Title: I79_018121 (coproporphyrinogen oxidase), Cricetulus griseus

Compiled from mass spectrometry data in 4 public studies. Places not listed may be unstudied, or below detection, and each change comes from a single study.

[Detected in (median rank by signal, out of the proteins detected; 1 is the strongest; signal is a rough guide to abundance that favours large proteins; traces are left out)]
* CHO-K1GS cells | rank 840 of 4700 (1 study)
* CHO-K1 cells | rank 1400 of 4400 (3 studies, 1300 to 1400)

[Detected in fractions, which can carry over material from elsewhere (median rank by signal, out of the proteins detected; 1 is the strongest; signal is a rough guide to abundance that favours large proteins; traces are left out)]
* CHO cells, subcellular fractions pooled | rank 1300 of 4600 (1 study)